Title: Homo sapiens MYLK – Myosin light chain kinase, smooth muscle (entries 1 to 254 of 764)

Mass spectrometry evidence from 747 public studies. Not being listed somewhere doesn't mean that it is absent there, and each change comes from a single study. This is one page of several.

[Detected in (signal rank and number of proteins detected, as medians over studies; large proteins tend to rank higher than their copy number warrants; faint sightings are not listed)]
* mesangial cells — rank 35 of 6800 (1 study)
* colon submucosa/wall — rank 28 of 3000 (1 study)
* HFFF2 cells — rank 42 of 6700 (1 study)
* iris — rank 36 of 2800 (1 study)
* fibroblasts (Homo sapiens with Human betaherpesvirus 5) — rank 63 of 6900 (1 study)
* fibroblasts (Homo sapiens with Murine respirovirus) — rank 79 of 7300 (1 study)
* MRC-5 cells (Homo sapiens with Simian adenovirus Y25 with Severe acute respiratory syndrome coronavirus 2) — rank 80 of 5900 (1 study)
* prostate — rank 53 of 2500 (5 studies, 36 to 1200)
* tumor — rank 98 of 6200 (1 study)
* lymph — rank 20 of 250 (1 study)
* intestine — rank 59 of 2200 (1 study)
* osteoblasts — rank 140 of 7100 (1 study)
* spleen — rank 95 of 3200 (1 study)
* femoral artery — rank 100 of 3600 (1 study)
* HFFF-TERT fibroblasts — rank 150 of 6900 (2 studies, 86 to 220)
* HFFF-TERT fibroblasts (Homo sapiens with Vaccinia virus) — rank 180 of 6900 (2 studies, 100 to 260)
* kidney tubular epithelial cells — rank 210 of 9200 (1 study)
* WI-38 cells — rank 110 of 2500 (1 study)
* seminal vesicle — rank 95 of 1800 (1 study)
* HFFF-TERT fibroblasts (Homo sapiens with human cytomegalovirus) — rank 170 of 5800 (1 study)
* appendix — rank 100 of 2000 (1 study)
* renal proximal tubular epithelial cells — rank 210 of 7500 (1 study)
* renal proximal tubular epithelial cells (Homo sapiens with BK polyomavirus) — rank 210 of 7500 (1 study)
* fibroblastic foci — rank 120 of 2000 (2 studies, 120 to 130)
* testis — rank 210 of 5700 (1 study)
* astrocytes (Homo sapiens with Human immunodeficiency virus 1 with Severe acute respiratory syndrome coronavirus 2) — rank 210 of 5600 (1 study)
* thoracic aorta — rank 240 of 6800 (1 study)
* MRC-5 cells — rank 170 of 3500 (3 studies, 57 to 370)
* uterosacral ligament — rank 88 of 870 (1 study)
* infrarenal aorta — rank 140 of 2300 (1 study)
* synovial membrane — rank 250 of 7000 (1 study)
* umbilical artery — rank 67 of 500 (1 study)
* astrocytes (Homo sapiens with Severe acute respiratory syndrome coronavirus 2) — rank 230 of 5600 (1 study)
* vertebra bone marrow — rank 240 of 5400 (1 study)
* SNU-423 cells — rank 300 of 6600 (1 study)
* outer foreskin — rank 90 of 600 (1 study)
* kidney tubulointerstitium — rank 300 of 6800 (1 study)
* TIG-3 cells — rank 310 of 6700 (1 study)
* blood platelets — rank 200 of 2600 (4 studies, 130 to 250)
* HFFF-TERT fibroblasts (Homo sapiens with Human betaherpesvirus 5) — rank 340 of 7000 (2 studies, 96 to 590)
* dental pulp stem cells — rank 270 of 4400 (1 study)
* platelets — rank 230 of 3100 (7 studies, 150 to 660)
* left atrium — rank 320 of 5300 (1 study)
* mature scar — rank 170 of 1400 (1 study)
* colon mucosa — rank 290 of 3700 (4 studies, 120 to 430)
* cancer-associated fibroblasts — rank 400 of 6700 (2 studies, 110 to 680)
* NALM-6 cells — rank 450 of 8100 (1 study)
* BJ-5ta cells — rank 400 of 6400 (1 study)
* olfactory mucosa — rank 300 of 3300 (1 study)
* glomerulus — rank 210 of 1600 (6 studies, 160 to 410)
* nasal mucosa — rank 280 of 2400 (2 studies, 220 to 330)
* temporal artery — rank 360 of 4200 (1 study)
* HFF-1 cells (Homo sapiens with Human betaherpesvirus 5) — rank 410 of 5100 (1 study)
* 1BR3-hTERT cells — rank 500 of 7400 (1 study)
* proximal tubular epithelial cells — rank 460 of 6400 (1 study)
* inner foreskin — rank 140 of 580 (1 study)
* cerebral arteries — rank 130 of 430 (1 study)
* pancreatic neuroendocrine neoplasm — rank 520 of 7000 (1 study)
* GAMG cells — rank 520 of 7000 (2 studies, 290 to 760)
* occipital artery — rank 420 of 4200 (1 study)
* dermis — rank 270 of 1800 (2 studies, 200 to 350)
* colon — rank 430 of 4300 (9 studies, middle half 130 to 530)
* SK-N-SH cells (Homo sapiens with Severe acute respiratory syndrome coronavirus 2) — rank 460 of 4600 (1 study)
* kidney cortex — rank 470 of 4600 (2 studies, 350 to 590)
* glomeruli — rank 280 of 1600 (3 studies, 210 to 300)
* HCA2 fibroblasts — rank 310 of 2000 (1 study)
* Hs 578T cells — rank 540 of 5600 (2 studies, 170 to 910)
* alveoli — rank 270 of 1400 (1 study)
* retinal pigment epithelium — rank 620 of 7100 (1 study)
* A-498 cells — rank 630 of 7400 (1 study)
* giant cell tumor of bone cells — rank 630 of 7000 (1 study)
* astrocytes — rank 530 of 4800 (2 studies, 170 to 890)
* coronary artery — rank 230 of 880 (1 study)
* colorectal tumor — rank 500 of 4000 (5 studies, 350 to 1100)
* pancreatic tumor stroma — rank 350 of 1900 (1 study)
* hepatic stellate cells — rank 640 of 6400 (1 study)
* menstrual blood-derived mesenchymal stem cells — rank 280 of 1300 (1 study)
* NCI-H929 cells — rank 740 of 8500 (1 study)
* foreskin fibroblasts — rank 440 of 3000 (3 studies, 45 to 450)
* DKFZ-BT66 cells — rank 610 of 5700 (1 study)
* pancreatic tumor — rank 570 of 5100 (4 studies, 540 to 600)
* skin fibroblasts — rank 490 of 3800 (9 studies, middle half 480 to 1500)
* placental villi — rank 460 of 3200 (1 study)
* lung alveoli — rank 330 of 1700 (1 study)
* carotid atherosclerotic plaque — rank 460 of 3000 (2 studies, 85 to 830)
* hTERT RPE-1 cells — rank 700 of 7100 (3 studies, 170 to 980)
* anus — rank 420 of 2600 (1 study)
* bone marrow mesenchymal stem cells — rank 630 of 5500 (2 studies, 620 to 640)
* BJ fibroblasts — rank 420 of 2500 (1 study)
* lung tumor — rank 590 of 4700 (5 studies, 140 to 750)
* skin — rank 480 of 3200 (10 studies, middle half 460 to 600)
* kidney tubules — rank 610 of 5000 (1 study)
* mitral valve — rank 480 of 3000 (1 study)
* lung — rank 480 of 3100 (11 studies, middle half 270 to 870)
* carotid artery — rank 410 of 2200 (1 study)
* ileum — rank 520 of 3500 (1 study)
* breast — rank 580 of 4200 (4 studies, 310 to 1000)
* placental villi (Homo sapiens with Zika virus) — rank 510 of 3200 (1 study)
* paraganglioma — rank 530 of 3500 (1 study)
* A549-hACE2 cells — rank 750 of 6700 (1 study)
* U251 cells — rank 620 of 4500 (2 studies, 570 to 680)
* pelvis — rank 680 of 5400 (1 study)
* liver spheroids — rank 730 of 5900 (1 study)
* iPSC-derived retinal pigment epithelium — rank 830 of 7600 (1 study)
* medulla-derived Silk-Ovarioids — rank 230 of 580 (1 study)
* pelvis bone marrow — rank 730 of 5500 (1 study)
* iPSC-derived astrocytes (Homo sapiens with JC polyomavirus) — rank 860 of 7600 (1 study)
* right atrium — rank 730 of 5200 (2 studies, 720 to 740)
* epithelium overlying fibroblastic foci — rank 510 of 2500 (1 study)
* A549-hACE2 cells (Homo sapiens with Severe acute respiratory syndrome coronavirus 2) — rank 860 of 6700 (1 study)
* pancreatic stroma — rank 470 of 2000 (1 study)
* breast lobules — rank 320 of 900 (1 study)
* endometrium — rank 680 of 4000 (1 study)
* bone marrow mesenchymal stromal cells — rank 750 of 4800 (2 studies, 400 to 1100)
* lymph node perfusate — rank 420 of 1500 (1 study)
* trophectoderm stem cells — rank 600 of 3000 (1 study)
* left atrial appendage — rank 510 of 2200 (1 study)
* fibroblasts — rank 840 of 5700 (6 studies, 38 to 2300)
* cortex-derived Silk-Ovarioids — rank 270 of 580 (1 study)
* vertebra — rank 860 of 5700 (1 study)
* ovary — rank 690 of 3600 (2 studies, 580 to 810)
* arterial media — rank 300 of 670 (1 study)
* Hep3B2.1-7 cells — rank 940 of 6600 (1 study)
* HFF cells infected with parasites (Toxoplasma gondii with Homo sapiens) — rank 750 of 4000 (1 study)
* Burkitt lymphoma tumor — rank 820 of 4900 (1 study)
* intracranial artery — rank 240 of 420 (1 study)
* KURAMOCHI cells — rank 850 of 5100 (1 study)
* RPE1 cells — rank 760 of 3800 (4 studies, 420 to 2000)
* peripheral blood mononuclear cells — rank 980 of 6300 (3 studies, 210 to 1400)
* ovarian tumor — rank 1100 of 7300 (3 studies, 930 to 2500)
* aortic valve — rank 780 of 3800 (1 study)
* ARPE-19 cells — rank 1000 of 6600 (2 studies, 85 to 2000)
* bone marrow stromal cells — rank 680 of 2800 (2 studies, 540 to 810)
* synovial fibroblasts — rank 820 of 4100 (2 studies, 380 to 1300)
* urine — rank 540 of 1700 (6 studies, 230 to 730)
* coronary artery smooth muscle cells — rank 770 of 3600 (2 studies, 660 to 890)
* kidney — rank 720 of 3100 (8 studies, middle half 690 to 900)
* tubulointerstitium — rank 470 of 1300 (1 study)
* liver metastasis — rank 1100 of 7000 (1 study)
* adrenal gland — rank 1100 of 6300 (3 studies, 680 to 1300)
* brain capillary — rank 260 of 390 (1 study)
* metastatic pancreatic ductal adenocarcinoma tumor — rank 1100 of 7000 (1 study)
* prefrontal cortex — rank 1200 of 8500 (1 study)
* skull — rank 960 of 5100 (1 study)
* myoblasts (Homo sapiens with Zika virus) — rank 780 of 3300 (1 study)
* thyroid gland — rank 870 of 4100 (2 studies, 740 to 990)
* colorectal adenoma — rank 980 of 5200 (2 studies, 810 to 1100)
* meninges — rank 710 of 2800 (2 studies, 310 to 1100)
* myoblasts — rank 790 of 3400 (1 study)
* gastric tumor stroma — rank 540 of 1500 (1 study)
* DKFZ-BT40 cells — rank 1000 of 5600 (1 study)
* olfactory neuroepithelial cells — rank 750 of 2900 (1 study)
* blood serum — rank 520 of 1300 (1 study)
* soleus muscle — rank 850 of 3600 (1 study)
* blood plasma — rank 400 of 790 (2 studies, 170 to 630)
* H441 cells — rank 1200 of 7600 (1 study)
* cholangiocytes — rank 1200 of 7500 (1 study)
* LX-2 cells — rank 1200 of 7300 (2 studies, 650 to 1800)
* placenta — rank 650 of 2000 (2 studies, 540 to 760)
* decidua — rank 630 of 1900 (1 study)
* HT-1080 cells — rank 1000 of 5000 (5 studies, 390 to 2100)
* HFF-1 cells (Homo sapiens with Monkeypox virus) — rank 810 of 3000 (1 study)
* muscle-tendon tissue — rank 810 of 3000 (1 study)
* pleura — rank 1100 of 5500 (1 study)
* mural thrombus — rank 630 of 1700 (1 study)
* small airway — rank 780 of 2600 (1 study)
* esophagus — rank 890 of 3400 (5 studies, 870 to 1500)
* cervical squamous cell carcinoma cells — rank 1200 of 6300 (1 study)
* metastatic tumor — rank 710 of 2100 (1 study)
* right atrial appendage — rank 990 of 3900 (1 study)
* RPTEC/TERT1 cells — rank 910 of 3300 (2 studies, 750 to 1100)
* SCC13 cells — rank 1000 of 4400 (1 study)
* cardiac fibroblasts — rank 900 of 3200 (2 studies, 520 to 1300)
* dermal fibroblasts — rank 1200 of 5300 (10 studies, middle half 510 to 1500)
* ovarian carcinoma — rank 1100 of 4400 (1 study)
* A549-ACE2 cells — rank 1300 of 6000 (2 studies, 860 to 1600)
* iPSC-derived astrocytes — rank 1300 of 6800 (4 studies, 650 to 2200)
* A549-ACE2 cells (Homo sapiens with Severe acute respiratory syndrome coronavirus 2) — rank 1300 of 6000 (2 studies, 900 to 1600)
* bile — rank 740 of 2000 (2 studies, 540 to 930)
* HFF-1 cells — rank 1100 of 4700 (4 studies, 210 to 1700)
* CHME3 cells — rank 1000 of 3800 (1 study)
* melanoma — rank 1400 of 7300 (3 studies, 1300 to 1600)
* valve interstitial cells — rank 1500 of 7600 (1 study)
* RCC4 cells — rank 1400 of 6300 (1 study)
* NP/inner annulus fibrosus — rank 540 of 990 (1 study)
* Ewing sarcoma cells — rank 1500 of 7300 (1 study)
* white matter — rank 1100 of 3600 (3 studies, 960 to 1100)
* visceral adipose tissue — rank 840 of 2300 (3 studies, 200 to 1500)
* podocytes — rank 910 of 2700 (2 studies, 590 to 1200)
* brainstem — rank 1100 of 4000 (1 study)
* adrenal medulla — rank 880 of 2400 (1 study)
* fibroblasts (Homo sapiens with human cytomegalovirus) — rank 1500 of 6600 (1 study)
* liver — rank 1200 of 4700 (20 studies, middle half 890 to 1800)
* LN-18 cells — rank 870 of 2300 (1 study)
* cytotrophoblast progenitor cells — rank 990 of 2900 (1 study)
* skin tumor — rank 1500 of 6500 (1 study)
* premotor cortex — rank 1100 of 3700 (1 study)
* leukocytes — rank 560 of 880 (1 study)
* duodenum — rank 740 of 1500 (1 study)
* intestinal organoid monolayers (Homo sapiens with microbial community) — rank 1500 of 6300 (1 study)
* ascending colon — rank 920 of 2300 (1 study)
* heart left ventricle — rank 1500 of 5500 (3 studies, 490 to 1800)
* bone marrow stromal stem cells — rank 1200 of 3700 (1 study)
* dermal interstitial fluid — rank 710 of 1300 (1 study)
* sural nerve — rank 600 of 920 (1 study)
* neuroepithelial stem cells — rank 1100 of 3200 (1 study)
* temporal cortex — rank 1400 of 4800 (2 studies, 460 to 2300)
* skull bone marrow — rank 1300 of 4300 (1 study)
* primary hepatocytes — rank 1500 of 5400 (2 studies, 1200 to 1700)
* motor cortex — rank 1100 of 3000 (1 study)
* olfactory bulb — rank 1100 of 3000 (2 studies, 1100 to 1200)
* cerebral cortex — rank 1500 of 5500 (5 studies, 1200 to 2300)
* KMS-34 cells — rank 1400 of 4700 (1 study)
* SK-HEP-1 cells — rank 1300 of 3600 (1 study)
* HMC3 cells — rank 1900 of 8100 (2 studies, 1500 to 2200)
* lung adenocarcinoma cells — rank 1800 of 7100 (2 studies, 890 to 2600)
* lentoid bodies — rank 1900 of 8700 (1 study)
* urothelial cells — rank 1800 of 7500 (1 study)
* Tig120 fibroblasts — rank 1200 of 3500 (1 study)
* thrombus — rank 890 of 1800 (2 studies, 350 to 1400)
* MNT-1 cells — rank 1300 of 3600 (1 study)
* meibomian gland carcinoma cells — rank 1300 of 3800 (1 study)
* hippocampus — rank 1400 of 4200 (3 studies, 930 to 1700)
* A549 cells (Homo sapiens with Simian adenovirus Y25 with Severe acute respiratory syndrome coronavirus 2) — rank 1700 of 6400 (1 study)
* entorhinal cortex — rank 1500 of 4800 (1 study)
* Hs68 cells — rank 730 of 1200 (1 study)
* urothelial cells (Homo sapiens with BK polyomavirus) — rank 1900 of 7500 (1 study)
* CA1 region of hippocampus — rank 1600 of 5300 (1 study)
* osteosarcoma cells — rank 1900 of 7100 (1 study)
* pancreatic stellate cells — rank 800 of 1300 (1 study)
* temporal lobe — rank 1400 of 3800 (1 study)
* A549-ACE2 cells (Homo sapiens with Severe acute respiratory syndrome-related coronavirus) — rank 1700 of 5700 (1 study)
* thyroid — rank 990 of 1900 (2 studies, 980 to 990)
* breast tumor — rank 1300 of 3200 (5 studies, 1200 to 1500)
* exocrine pancreas parenchyma — rank 1100 of 2500 (1 study)
* HEL92.1.7 cells — rank 1800 of 5800 (1 study)
* hepatocytes — rank 1400 of 3500 (7 studies, 740 to 2300)
* OMM2.5 cells — rank 1300 of 3400 (1 study)
* kidney endothelial cells — rank 2100 of 8500 (1 study)
* AsPC-1 cells — rank 1700 of 5300 (2 studies, 1200 to 2200)
* lung endothelial cells — rank 2200 of 8500 (1 study)
* pancreatic tumor epithelium — rank 1300 of 3200 (1 study)
* IMR-90 cells — rank 2000 of 7500 (1 study)
* N/TERT-1 keratinocytes — rank 2000 of 6900 (1 study)
* 22Rv1 cells — rank 1800 of 5600 (2 studies, 760 to 2800)
* 1411H cells — rank 1100 of 2100 (1 study)
* glioblastoma cells — rank 1400 of 3200 (5 studies, 1000 to 2500)
* keratinocytes — rank 1500 of 4100 (4 studies, 110 to 2400)
* SKOV3-IP1 cells — rank 1900 of 6300 (1 study)
* skeletal muscle — rank 1200 of 2700 (10 studies, middle half 810 to 1800)
* MDA-MB-231 cells — rank 1900 of 6000 (12 studies, middle half 1500 to 3000)
* luminal progenitor cells — rank 1900 of 5800 (1 study)
* iPSC-derived myoblasts — rank 1800 of 5700 (1 study)
* tumor pericytes — rank 1800 of 5600 (1 study)